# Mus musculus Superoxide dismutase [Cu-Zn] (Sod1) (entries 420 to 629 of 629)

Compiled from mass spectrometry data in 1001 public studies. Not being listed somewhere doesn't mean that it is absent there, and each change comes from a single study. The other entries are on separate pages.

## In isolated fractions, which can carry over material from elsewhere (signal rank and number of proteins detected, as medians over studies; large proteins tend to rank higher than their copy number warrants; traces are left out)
- reprogrammed hepatocytes, culture medium [no. 130 of 1700 (1 study)]
- cerebellar neurons, axons [no. 100 of 1100 (1 study)]
- hippocampus, synaptosomes [no. 220 of 4900 (4 studies, 160 to 670)]
- cortical neuron soma, soma [no. 240 of 5800 (1 study)]
- embryonic stem cells, acid-extracted histones [no. 110 of 1200 (1 study)]
- primary hepatocytes, insoluble fraction [no. 150 of 2200 (1 study)]
- bone marrow neutrophils, neutrophil extracellular traps (Mus musculus with SFTS virus) [no. 210 of 4200 (1 study)]
- brain, mitochondria [no. 180 of 3100 (1 study)]
- 4T1 cells, extracellular vesicles [no. 110 of 1100 (1 study)]
- RAW264.7 cells, extracellular vesicles [no. 110 of 930 (1 study)]
- inferior colliculus, synaptosome-enriched P2 fraction [no. 250 of 4700 (1 study)]
- frontal cortex, synaptosomes [no. 220 of 3000 (1 study)]
- bone marrow c-Kit+ cells, culture medium [no. 130 of 1000 (1 study)]
- sciatic nerve, myelin [no. 130 of 1000 (1 study)]
- liver, nuclear extract [no. 340 of 6500 (1 study)]
- MH-S cells, extracellular vesicles [no. 280 of 4300 (1 study)]
- hippocampus, soluble fraction [no. 160 of 1500 (1 study)]
- synaptosomes [no. 210 of 2300 (2 studies, 190 to 230)]
- bone marrow, cytoplasm [no. 380 of 7300 (1 study)]
- cerebral cortex, synaptosomes [no. 360 of 6400 (2 studies, 140 to 590)]
- kidney, nuclear extract [no. 390 of 7200 (1 study)]
- hippocampus, P2 membrane fraction [no. 250 of 2900 (1 study)]
- striatum, synaptic membranes [no. 230 of 2400 (1 study)]
- cerebellum, synaptic membranes [no. 260 of 3000 (1 study)]
- dental epithelium, cytoplasm [no. 140 of 790 (1 study)]
- hepatic stellate cells, cytosol [no. 280 of 3100 (1 study)]
- triceps brachii muscle, soluble fraction [no. 140 of 720 (1 study)]
- pancreas, soluble fraction [no. 330 of 4000 (1 study)]
- liver, mitochondria [no. 210 of 1600 (9 studies, middle half 100 to 260)]
- adipocytes, extracellular vesicles [no. 220 of 1800 (1 study)]
- brain and spinal cord, myelin [no. 350 of 4400 (1 study)]
- brain, membranes [no. 310 of 3400 (3 studies, 130 to 1000)]
- hippocampus, synaptic membranes [no. 300 of 2900 (1 study)]
- 3T3-J2 fibroblasts, culture medium [no. 190 of 1100 (1 study)]
- heart, mitochondria [no. 240 of 1500 (6 studies, 110 to 580)]
- prefrontal cortex, synaptic membranes [no. 360 of 3100 (1 study)]
- kidney, mitochondria [no. 220 of 1100 (2 studies, 180 to 260)]
- striatum, crude synaptosomes [no. 190 of 830 (1 study)]
- heart, membranes [no. 430 of 3800 (2 studies, 380 to 470)]
- striatum synaptosomes, synaptosomes [no. 350 of 2500 (1 study)]
- bone marrow-derived macrophages, extracellular vesicles [no. 200 of 830 (1 study)]
- blood serum, VLDL [no. 230 of 960 (1 study)]
- T-cell blasts, T-cell immunological synaptosomes [no. 430 of 3300 (1 study)]
- brown adipocytes, mitochondria [no. 430 of 3200 (1 study)]
- spinal cord, insoluble fraction [no. 480 of 3800 (1 study)]
- cytotoxic T cells, extracellular vesicles [no. 310 of 1500 (1 study)]
- striatum, synaptic mitochondria [no. 260 of 1000 (1 study)]
- brown adipose tissue, mitochondria [no. 260 of 1000 (4 studies, 180 to 280)]
- striatum, synaptosomes [no. 760 of 7800 (1 study)]
- cortical neurons, membranes [no. 390 of 1900 (1 study)]
- cancer-associated fibroblasts, culture medium [no. 520 of 3400 (1 study)]
- brain, synaptoneurosomes [no. 630 of 4300 (1 study)]
- testis, 80S ribosomes [no. 370 of 1400 (1 study)]
- GT1-7 cells, light organelle pellet [no. 600 of 3500 (1 study)]
- T-cell blasts, exosomes [no. 610 of 3100 (1 study)]
- E0771 LM2 cells, plasma membrane [no. 650 of 3300 (1 study)]
- brain endothelial cells, extracellular vesicles [no. 820 of 4900 (1 study)]
- embryonic fibroblasts, cytoplasm [no. 530 of 2000 (1 study)]
- embryonic stem cells, chromatin [no. 1100 of 7900 (1 study)]
- lung, extracellular vesicles [no. 660 of 2600 (1 study)]
- mesothelial cells, membranes [no. 1000 of 6000 (1 study)]
- retina, membranes [no. 850 of 4200 (1 study)]
- primary myoblasts, cytoplasm [no. 830 of 3800 (1 study)]
- iKras PDAC cells, RNA-bound proteins (OOPS interface) [no. 700 of 2600 (1 study)]
- embryonic stem cells, nuclear extract [no. 700 of 2700 (1 study)]
- embryonic stem cells, nucleus [no. 1000 of 5400 (2 studies, 440 to 1600)]
- tail tendon, soluble fraction [no. 730 of 2600 (1 study)]
- liver, post-nuclear supernatant [no. 890 of 3800 (1 study)]
- brain, synaptic vesicles [no. 840 of 3100 (1 study)]
- dermal microvascular endothelial cells, extracellular vesicles [no. 880 of 3300 (1 study)]
- cerebral cortex, synaptoneurosomes [no. 1200 of 5500 (2 studies, 240 to 2100)]
- brain, nucleus [no. 880 of 3100 (1 study)]
- lung, nuclear extract [no. 1400 of 7400 (1 study)]
- heart left ventricle, soluble fraction [no. 1000 of 3800 (1 study)]
- small intestinal epithelial cells, membranes [no. 1400 of 6400 (1 study)]
- bone marrow, membranes [no. 2400 of 8500 (1 study)]

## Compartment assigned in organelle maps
- cytosol [RAW264.7 cells]
- cytoplasm [liver]

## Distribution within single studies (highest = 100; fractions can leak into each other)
- liver mitochondria 100, heart mitochondria 60, kidney mitochondria 23, brown adipose tissue mitochondria 15
- right ventricle 100, left ventricle 86, right atrium 49, left atrium 44
- liver 100, kidney 67, brain 33
- cultured microglia 100, microglia 87, BV-2 cells 36
- liver 100, kidney 56, brain 31
- liver 100, kidney 55, subcutaneous white adipose tissue 42, gonadal adipose tissue 34, down to large intestine 5
- sciatic nerve 100, dorsal spinal cord 65, dorsal root ganglion 42, paw skin 25
- fractions of neural stem cells: cytosol 100, whole 27, nucleus 7
- septum 100, striatum 83, hippocampus 72, tectum 70, down to cerebellum 42
- fractions of 4T1 cells: motile vesicles 100, 2800 g pellet 21, large extracellular vesicles 15, blebbisomes 13, down to small extracellular vesicles 12

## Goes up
- secreted proteins in concentrated culture supernatant of mouse 9091 pancreatic cancer cells | trametinib plus nintedanib (3 days) vs untreated | 1.7x (n=3)
- secreted proteins in concentrated culture supernatant of mouse 9091 pancreatic cancer cells | trametinib plus nintedanib (7 days) vs untreated | 3x (n=3)
- splenic CD23+ B cells from mice, purified and stimulated in vitro | Rock1 knockout vs wild type, both stimulated with anti-IgM, anti-CD40 and TLR9 ligand | 2.3x (n=4)
- splenic CD23+ B cells from mice, purified and stimulated in vitro | TLR9 ligand added vs none, in wild-type B cells stimulated with anti-IgM and anti-CD40 | 1.4x (n=4)
- splenic CD23+ B cells from mice, purified and stimulated in vitro | TLR9 ligand added vs none, in Rock1 knockout B cells stimulated with anti-IgM and anti-CD40 | 2.1x (n=4)
- blood plasma of C57BL/6J wild-type mice | Candida albicans infection vs naive, in wild-type mice | 4.1x (n=6)
- blood plasma of 8-week-old C57BL/6J wild-type mice | yeast infection (72 h) vs naive, in wild-type mice | 4.1x (n=6)
- blood plasma of C57BL/6 (Black) mice | 5 days after Trypanosoma brucei brucei infection vs before infection, in control Black mice | 3.2x (n=4)
- blood plasma of haptoglobin-knockout mice | 5 days after Trypanosoma brucei brucei infection vs before infection, in haptoglobin-knockout mice | 3.8x (n=4)
- DTT/ACN-treated serum of adult male DBA/2 mice | malaria-associated ARDS at 9 days post-infection vs uninfected control | 9.6x (n=4)
- cerebellum of adult mice | insulin glargine vs vehicle, in Atm knockout | 1.8x (n=3)
- mouse embryonic fibroblasts and early iPSC colonies during reprogramming with Yamanaka factors | day 3 vs day 0 of reprogramming, wild-type | 3.3x (n=3)
- immortalized mouse embryonic fibroblasts | Lonp1 siRNA knockdown (48 h) vs non-targeting siRNA | 1.6x (n=3)
- immortalized mouse embryonic fibroblasts | Clpp knockout plus Lonp1 knockdown vs control | 1.8x (n=3)
- faeces of mice | high-fat diet vs control diet | 14x (n=9)
- ultrapure mitochondria isolated from hearts of 17-week-old mice | Ssbp1 knockout vs control | 2.5x (n=5)
- Percoll-purified mitochondria from hearts of mice | Polrmt knockout vs control | 2.1x (n=9)
- Percoll-purified mitochondria from hearts of mice | Tfam knockout vs control | 2.5x (n=2)
- Percoll-purified mitochondria from hearts of mice | Mterf4 knockout vs control | 1.8x (n=4)
- Percoll-purified mitochondria from hearts of mice | Lrpprc knockout vs control | 1.8x (n=3)
- mouse Hepa1-6 hepatoma cells | 6-AN/Cys@ZIF-8 (24 h) vs untreated | 1.7x (n=4)
- hypothalamus of 70-day-old mice | SOD1-G93A vs wild type | 2.8x (n=4)
- immortalized bone-marrow-derived macrophages from mice | extracellular lipid IVa vs extracellular Kdo2-lipid A (1 ng/mL, 24 h) | 3.1x (n=3)
- mini-gut organoids grown from mouse Lgr5+ intestinal stem cells in Matrigel | differentiated enterocyte-like state (Wnt inhibition with IWP-2) vs crypt-like state (Wnt stimulation with CHIR99021) | 1.7x (n=3)
- mini-gut organoids grown in Matrigel from mouse Lgr5+ intestinal stem cells | differentiated (Wnt inhibition, IWP-2) vs crypt-like (Wnt stimulation, CHIR99021) | 1.7x (n=3)
- kidney lysosomal fractions of mice | AEP knockout vs wild type | 35x (n=3)
- kidney of C57BL/6J mice | 4 weeks vs 1 week of age | 2.3x (n=10)
- liver of C57BL/6J mice | 4 weeks vs 1 week of age | 1.8x (n=10)
- liver of female Lal-/- (lysosomal acid lipase-deficient) mice | lanifibranor (30 mg/kg, 21 days) vs vehicle | 1.6x (n=4)
- quiescent primary lung fibroblasts from mice, grown to confluence in culture | 450 mOsm/l medium vs 350 mOsm/l control, both at 37 °C | 1.3x (n=2)
- cultured primary mouse mast cells | IgE and IL-4 vs untreated | 1.7x (n=4)
- matrix vesicles isolated from extracellular matrix of MC3T3-E1 mouse osteoblast cultures | day 21 vs day 7 of osteogenic differentiation | 2.7x (n=3)
- oocytes isolated from mouse ovaries | postnatal day 15 vs day 10 | 2.2x (n=6)
- oocytes isolated from mouse ovaries | postnatal day 21 vs day 15 | 2.6x (n=6)
- phagosomes isolated from RAW264.7 mouse macrophages | IFN-γ activation vs resting | 3.6x (n=3)
- sciatic nerve of C57BL/6J mice | 14-week-old vs 4-week-old females | 1.8x (n=3)
- urine of mice | 2 weeks of hormone pellet vs before treatment | 2.1x (n=8)

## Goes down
- 3T3-L1 adipocytes differentiated in culture | Lactobacillus reuteri lysate vs untreated, day 8 of differentiation | 1.6x (n=4)
- blastocysts from C57BL/6J female x PWK/PhJ male mice, cultured in vitro from 8-cell embryos vs full-grown oocytes of C57BL/6J female mice | blastocyst vs full-grown oocyte | 1.9x (n=2)
- blood plasma of C57BL/6 (Black) mice | 12 days after Trypanosoma brucei brucei infection vs before infection, in control Black mice | 1.9x (n=3)
- blood plasma of haptoglobin-knockout mice | 12 days after Trypanosoma brucei brucei infection vs before infection, in haptoglobin-knockout mice | 1.6x (n=3)
- bronchoalveolar lavage fluid of mice | LPS (48 h) vs unchallenged, wild type mice | 4.9x
- bronchoalveolar lavage fluid of mice | LPS (48 h) vs unchallenged, mannose receptor knockout mice | 6.5x
- interscapular brown adipose tissue of mice | high-fat diet vs normal chow diet | 1.3x (n=4)
- primary CD4+ T cells from mice transduced with an empty vector | CD3/CD28 activation for 48 h vs non-stimulated, empty vector | 1.7x (n=4)
- CD8+ T cells from wild-type mice | CD3/CD28 stimulation for 48 h vs not stimulated, Foxk1 knockout | 1.9x (n=4)
- cochleae of male BALB/c mice vs cochleae of adult male BALB/c mice | neonatal vs normal-hearing adult | 1.7x (n=3)
- EpCAM+ colonic epithelial cells sorted from distal colon of C57BL/6 mice | wild-type C. rodentium-attached cells (6 dpi) vs uninfected | 3.8x (n=3)
- EpCAM+ colonic epithelial cells sorted from distal colon of C57BL/6 mice | CRM12 C. rodentium-attached cells (6 dpi) vs uninfected | 2.9x (n=3)
- mouse embryonic fibroblasts and early iPSC colonies during reprogramming with Yamanaka factors | CYLD-deficient vs wild-type, day 3 of reprogramming | 3.1x (n=3)
- mouse embryonic fibroblasts and early iPSC colonies during reprogramming with Yamanaka factors | CYLD-deficient vs wild-type, day 4 of reprogramming | 4.4x (n=3)
- conditioned Opti-MEM medium (secretome) of doxycycline-induced Cas9 mouse embryonic fibroblasts | Dmxl1 and Dmxl2 double knockout vs control sgRNA | 2.8x (n=5)
- epididymal visceral white adipose tissue of mice | 8 weeks high-fat diet vs 8 weeks regular chow | 2.8x (n=5)
- epididymal visceral white adipose tissue of mice | 4 weeks high-fat diet then 4 weeks chow vs 8 weeks regular chow | 1.5x (n=5)
- faeces of mice | 2'-fucosyllactose supplementation vs none, both on a high-fat diet | 7.2x (n=9)
- mouse embryonic stem cell-derived gastruloids | 96 h vs 0 h | 1.6x (n=3)
- mouse embryonic stem cell-derived gastruloids | 120 h vs 0 h | 1.6x (n=3)
- immortalized bone-marrow-derived macrophages from mice | Pam3CSK4 (100 ng/mL, 6 h) vs untreated | 1.8x (n=3)
- immortalized bone-marrow-derived macrophages from mice | extracellular Kdo2-lipid A (1 ng/mL, 24 h) vs untreated | 3.8x (n=3)
- immortalized bone-marrow-derived macrophages from mice | Pam3CSK4 priming then transfected Kdo2-lipid A vs untreated | 3x (n=3)
- immortalized bone-marrow-derived macrophages from mice | Pam3CSK4 priming then transfected lipid IVa vs untreated | 1.6x (n=3)
- kidney of adult mice | unilateral ureteral obstruction vs sham operation | 2.7x (n=5)
- mitochondria isolated from liver of adult C3H/HeJ mice | DEN-induced tumor vs saline-treated liver | 3.2x (n=8)
- mitochondria isolated from liver of adult C3H/HeJ mice | DEN-induced tumor vs nontumor tissue of DEN-treated mice | 2.1x (n=9)
- liver of C57BL/6N-background mice | Apc/Smad4 intestinal cancer cachexia vs wild-type littermates, females | 1.3x (n=2)
- liver of BALB/c nude mice | SEKI melanoma xenograft cachexia vs tumour-free controls, females | 1.3x (n=2)
- liver of BALB/c nude mice | SEKI melanoma xenograft cachexia vs tumour-free controls, males | 1.4x (n=2)
- liver of male C57BL/6 mice | CCl4 vs olive oil control | 1.6x (n=3)
- liver of LAP-tTA/tetO-MYC mice | MYC-driven hepatocellular carcinoma (MYC on) vs normal liver (MYC off) | 21x (n=9)
- liver of Ldlr-deficient mice | high-fat diet vs regular chow diet, 3 months | 2x (n=6)
- liver of mice | liver-specific Lonp1 knockout vs wild type | 1.8x (n=3)
- cytoplasmic fraction of livers from 3-month-old C57BL/6 mice | hepatocyte-specific Atg7 knockout vs control | 1.5x
- lung tissue of mice | bleomycin-induced fibrosis at day 28 vs healthy day 0 | 1.6x (n=4)
- lung tissue of mice | bleomycin vs saline, in Vcan heterozygous mice | 1.7x (n=3)
- oocyte-like cells (mini-oocytes) induced in culture from mouse embryonic stem cells vs fully grown oocytes collected from ovaries of mice | 4F mini-oocytes (day 21) vs in vivo fully grown oocytes | 6.3x (n=3)
- oocyte-like cells (mini-oocytes) induced in culture from mouse embryonic stem cells vs fully grown oocytes collected from ovaries of mice | 8F mini-oocytes (day 21) vs in vivo fully grown oocytes | 7.4x (n=3)
- oocytes isolated from mouse ovaries | postnatal day 5 vs day 2 | 1.7x (n=6)
- sorted blood reticulocytes of mice | Maea conditional knockout (Vav1-Cre) vs wild type | 1.7x (n=2)
- right ventricle of mice | Pkp2 conditional knockout vs control | 1.5x (n=5)
- striatum of mice | R6/2 vs non-carrier, both with astrocyte-targeted ZFP | 2x (n=3)

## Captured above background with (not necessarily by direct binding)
- anti-HA pull-downs from immortalized mouse embryonic fibroblasts | LysoTag lysosome IP vs mock IP, wild-type VPS35 | 14x (n=6)
- anti-HA pull-downs from immortalized mouse embryonic fibroblasts | LysoTag lysosome IP vs mock IP, VPS35 D620N | 11x (n=6)
- immunoprecipitates from mouse hippocampus extract | anti-α5 IP vs anti-Gria2/3 control IP | 2x (n=4)
- streptavidin pull-downs from mouse N2a cells stably expressing myc-APEX2-CCNF | APEX2-CCNF biotinylation with biotin-phenol vs without biotin-phenol | quantified only in with biotin-phenol (n=3)
- anti-HA lysosome immunoprecipitates from mouse Neuro-2a neuroblastoma cells | TMEM192-3xHA anti-HA LysoIP vs untagged background, cells without human APOE | 18x (n=3)
- anti-HA lysosome immunoprecipitates from mouse Neuro-2a neuroblastoma cells | TMEM192-3xHA anti-HA LysoIP vs untagged background, cells expressing human APOE3 | 26x (n=3)
- anti-HA lysosome immunoprecipitates from mouse Neuro-2a neuroblastoma cells | TMEM192-3xHA anti-HA LysoIP vs untagged background, cells expressing human APOE4 | 28x (n=3)
- antibody-guided proximity-labeling pull-downs from mouse RAW264.7 macrophage cells | SSBP1 antibody vs PABPC1 antibody | 3.2x (n=3)

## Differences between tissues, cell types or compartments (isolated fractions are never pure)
- extracellular vesicles from mouse 4T1 breast cancer cells | MoVes vs small EVs | 8.9x higher (n=3)
- extracellular vesicles from mouse 4T1 breast cancer cells | MoVes vs large EVs | 5.7x higher (n=3)
- Mus musculus | brain capillary fraction vs whole brain lysate | 3.3x lower (n=4)
- Mus musculus | cTECs vs mTECs | 1.5x higher (n=3)
- Mus musculus | dorsal spinal cord vs dorsal root ganglia | 1.5x higher (n=6)
- FACS-sorted cells from mouse embryonic stem cell-derived gastruloids | BFP-positive vs reporter-negative cells | 1.8x higher (n=3)
- Mus musculus mitochondria | heart vs brown adipose tissue | 4.2x higher (n=5)
- Mus musculus mitochondria | kidney vs liver | 3.2x lower (n=5)
- Mus musculus | kidney vs brain | 2x higher (n=2)
- Mus musculus | kidney vs brain | 1.7x higher (n=2)
- Mus musculus nuclear extract | kidney vs liver, ZT10 | 2.8x lower (n=3)
- heart tissue of mice | left atrium vs left ventricle | 1.9x lower (n=3)
- Mus musculus | liver vs kidney | 1.3x higher (n=4)
- Mus musculus | liver vs brain | 3x higher (n=2)
- Mus musculus | liver vs brain | 3.2x higher (n=2)
- Mus musculus membranes | lung vs liver | 23x lower (n=3)
- Mus musculus nuclear extract | lung vs liver, ZT7 | 2.7x lower (n=3)
- Mus musculus nuclear extract | lung vs liver, ZT10 | 6.2x lower (n=3)
- Mus musculus | mesangial cells vs endothelial cells | 1.7x lower (n=5)
- mouse neural stem cells | nucleus vs whole cell input | 3.7x lower (n=4)
- mouse neural stem cells | nucleus vs cytosol | 13x lower (n=4)
- Mus musculus | sorted mast cells vs total peritoneal exudate cells | 3.8x higher (n=6)
- Mus musculus | pDC vs cDC1 | 1.6x lower (n=4)
- Mus musculus | pDC vs cDC2 | 4.8x higher (n=4)
- Mus musculus | podocytes vs endothelial cells | 1.8x lower (n=5)
- heart tissue of mice | right atrium vs right ventricle | 1.9x lower (n=3)
- Mus musculus | epithelial cell-enriched fraction vs whole jejunum tissue | 2x lower (n=9)

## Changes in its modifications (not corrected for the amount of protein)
- S106 phosphorylation (P08228): liver of mice | long-acting glucagon analogue vs vehicle, chow diet | 1.6x lower (n=4)
- S108 phosphorylation (P08228): mouse 3T3-L1 adipocytes differentiated in culture | dexamethasone vs untreated, both insulin-stimulated | 2.7x lower (n=4)
- S108 phosphorylation (P08228): mouse 3T3-L1 adipocytes differentiated in culture | dexamethasone vs untreated, both unstimulated | 2.4x lower (n=4)
- S108 phosphorylation (P08228): mouse Ba/F3 pro-B cells expressing JAK2 V617F | Ybx1 shRNA knockdown vs non-targeting shRNA | quantified only in shNT control (n=4)
- S108 phosphorylation (P08228): ULK1/ULK2 double knockout mouse embryonic fibroblasts | HBSS starvation (1 h) vs fed DMEM, in ULK1-re-expressing cells | 2.1x lower (n=5)
- S108 phosphorylation (P08228): ULK1/ULK2 double knockout mouse embryonic fibroblasts | human ULK1 re-expression vs vector control, both starved in HBSS | 2.1x higher (n=5)
- S99 phosphorylation (P08228): mouse 3T3-L1 adipocytes differentiated in culture | chronic insulin vs untreated, both insulin-stimulated | 1.8x higher (n=4)